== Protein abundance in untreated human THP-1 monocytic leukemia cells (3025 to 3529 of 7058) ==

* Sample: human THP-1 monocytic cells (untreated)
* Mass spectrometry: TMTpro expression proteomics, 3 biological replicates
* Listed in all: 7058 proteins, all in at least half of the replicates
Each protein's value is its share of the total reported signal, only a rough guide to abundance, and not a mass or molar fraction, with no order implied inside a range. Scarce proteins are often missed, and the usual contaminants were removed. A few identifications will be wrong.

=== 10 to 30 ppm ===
* AAGAB
* ABCF3
* ACSS2
* ACTR1B
* ADD2
* ADGRE5
* ADISSP
* AFG2A
* AGL
* AKAP17A
* AKT1
* ALKBH5
* ANAPC5
* ANAPC7
* ANKMY2
* ANKS1A
* ANO6
* ARAP1
* ARHGAP11A
* ARID1B
* ARL14EP
* ARL3
* ARNT
* ASCC1
* ASF1B
* ATAD3B
* ATF7
* ATG16L1
* ATG5
* ATM
* ATP6V0A1
* BABAM1
* BAG5
* BCL2L13
* BET1L
* BIN2
* BLTP3A
* BNIP1
* BNIP2
* BRAP
* BRAT1
* BRCA1
* BRD1
* BRIX1
* BST1
* BUB1B
* BUD13
* C2CD5
* C5orf22
* CAMK1
* CASKIN2
* CBFB
* CCDC50
* CCDC88A
* CCDC93
* CD38
* CD81
* CD99L2
* CDK4
* CDYL
* CENPC
* CEP131
* CEP350
* CEP55
* CERS2
* CHD2
* CHEK1
* CHMP6
* CHRAC1
* CIZ1
* CLIP2
* CLN6
* CLPTM1L
* CMC1
* CMTR1
* CNOT11
* CNOT9
* CNTRL
* COA3
* COG1
* COG2
* COG3
* COL9A2
* COPS7A
* COQ3
* COQ9
* COX7A2L
* CREG1
* CRELD2
* CRIP2
* CRYBG3
* CTBP2
* CUL4B
* CUL5
* CWC25
* CYP51A1
* DAXX
* DBI
* DCAF12
* DCTPP1
* DCUN1D1
* DDRGK1
* DDX47
* DDX51
* DERL1
* DHRS7
* DIAPH3
* DLGAP5
* DNAAF5
* DNAJC5
* DNTTIP1
* DOK2
* DPH5
* DRG2
* DTNA
* E2F4
* ECI2
* EEFSEC
* EIF1
* EIF2B2
* EIF2B4
* EIF2B5
* EIF4E2
* ELP1
* EMB
* EMC1
* EMC3
* EMC8
* EML3
* ENG
* ERCC6L
* ERI1
* ESCO2
* ESF1
* ETFDH
* FADS1
* FAM98A
* FANCI
* FBXO4
* FCHO2
* FKBP9
* FLAD1
* FN3K
* FOXP1
* FRYL
* FSAF1
* GABARAP
* GALK2
* GALM
* GALT
* GBA1
* GBP4
* GCC2
* GCLM
* GCSH
* GEMIN4
* GGPS1
* GHDC
* GINS3
* GINS4
* GK
* GLS
* GMDS
* GNE
* GNPDA1
* GNPDA2
* GNPNAT1
* GOLGA4
* GPALPP1
* GRAMD4
* GSK3A
* GSK3B
* GSTCD
* GTF2A2
* GTF3C3
* GUSB
* HAAO
* HACD2
* HARS2
* HAUS1
* HAUS3
* HAUS6
* HDAC9
* HDDC3
* HEATR3
* HEBP1
* HLTF
* HNRNPA1L3
* HRAS
* HSPBP1
* ID1
* IL18
* INCENP
* INTS2
* INTS3
* INTS4
* IQGAP3
* IREB2
* IRF2BP1
* IRF5
* IRGQ
* ITGAM
* JUNB
* JUP
* KDM2A
* KHDC4
* KLC4
* KMT2A
* KNL1
* KNSTRN
* L2HGDH
* LAMTOR2
* LANCL2
* LARP4
* LARS2
* LCP2
* LENG8
* LEO1
* LPCAT1
* LRBA
* LRRC8C
* LRRFIP2
* LRWD1
* LYRM7
* LZIC
* MAFG
* MAP2K3
* MAP4K4
* MAP7D1
* MARK3
* MAVS
* MAX
* ME1
* MECP2
* MED12
* MED20
* MED4
* MED8
* METTL1
* METTL14
* METTL26
* MGAT2
* Mgu
* MICALL1
* MIER1
* MIS18BP1
* MLC1
* MNAT1
* MON2
* MPHOSPH8
* MPI
* MRI1
* MRM3
* MRPL13
* MRPL38
* MRPL4
* MRPL52
* MRPL55
* MRPS10
* MRPS15
* MRPS18B
* MRPS33
* MRPS34
* MRRF
* MRTFA
* MT1G
* MTPN
* MTR
* MTX1
* MVD
* MVK
* MYEF2
* MZT2B
* NAA35
* NAF1
* NBAS
* NCAPH2
* NCBP3
* NCF1
* NCK2
* NCOR2
* NCSTN
* NDUFA9
* NDUFB6
* NECAP2
* NELFCD
* NF2
* NFIC
* NFRKB
* NHERF2
* NHP2
* NIBAN1
* NLE1
* NRBF2
* NRF1
* NSMAF
* NSMCE2
* NSUN5
* NTMT1
* NUDT2
* NUDT3
* NUF2
* NUP188
* NVL
* NXN
* OAS1
* OBSL1
* OCIAD2
* OGA
* OS9
* OSBPL1A
* OTULINL
* OXR1
* PAAF1
* PACS1
* PAK1IP1
* PARP10
* PARP4
* PCF11
* PDCD2
* PDE3B
* PDPK1
* PFDN4
* PHAX
* PHF14
* PHKB
* PHLPP1
* PHRF1
* PI4KB
* PIH1D1
* PIK3C3
* PIK3R4
* PIKFYVE
* PITPNA
* PLCG1
* PLD3
* PMFBP1
* POLA2
* POLDIP2
* POLE
* POLR2G
* POLRMT
* PPIAL4H
* PPIL3
* PPP1R12C
* PPP1R2
* PPP2R5E
* PPP4R3B
* PRPSAP2
* PSAP
* PSMB5
* PSME4
* PTMS
* PTTG1IP
* PUM1
* PUS1
* PYURF
* QTRT2
* RAB31
* RAB3D
* RAB44
* RAB6A
* RAB8B
* RAB9A
* RABGAP1
* RABL3
* RACGAP1
* RANBP9
* RBM33
* RBM6
* RCHY1
* REXO2
* RFX5
* RINT1
* RMND5A
* RNF169
* RPS19BP1
* RPS6KA4
* RPTOR
* RSRC1
* RUNX1
* SAAL1
* SAP30BP
* SARS2
* SASH1
* SASS6
* SCAMP2
* SCAMP4
* SCO1
* SCO2
* SCRN3
* SDE2
* SDF4
* SEL1L
* SEPHS2
* SEPTIN8
* SETD1A
* SGO2
* SGPL1
* SH2B2
* SHC1
* SIRPA
* SKA2
* SKIC2
* SLBP
* SLC2A1
* SLC30A1
* SLC35B2
* SLC43A3
* SLC7A1
* SLC7A5
* SMIM12
* SNTB1
* SNUPN
* SP100
* SP3
* SPAG7
* SPCS3
* SPDL1
* SPPL2A
* SPTA1
* SPTY2D1
* SQSTM1
* SRA1
* SREK1IP1
* SRGAP2
* SS18
* STAG2
* STAM2
* STAT5B
* STEEP1
* STK38
* STRIP1
* SVBP
* SYNRG
* TAF4
* TAF6
* TAF8
* TASOR
* TBCC
* TCF20
* TDRD3
* TERF2
* TEX264
* TGFBI
* TGS1
* THOC5
* THUMPD3
* TIMELESS
* TLK2
* TLR2
* TM9SF3
* TMED2
* TMED3
* TMED4
* TMEM165
* TMEM43
* TMEM87A
* TMSB10
* TOLLIP
* TOMM7
* TOR1A
* TOR4A
* TOX4
* TP53I3
* TPRKB
* TRAFD1
* TRIOBP
* TRIP4
* TRRAP
* TTC27
* TUT1
* TUT7
* UBE2D2
* UBE2L6
* UBE2R2
* UFM1
* UIMC1
* USP19
* VAT1L
* VEZF1
* VPS11
* VPS25
* VPS33A
* VTI1A
* VTI1B
* WAC
* WDR48
* WDR55
* YBX3
* ZC3H8
* ZDHHC5
* ZMYM2
* ZMYM4
* ZNF143
* ZNF146
* ZNF217
* ZNF24
* ZNF280C
* ZNF318
* ZNF574
* ZNF592
* ZNF598
* ZNF629
* ZNF691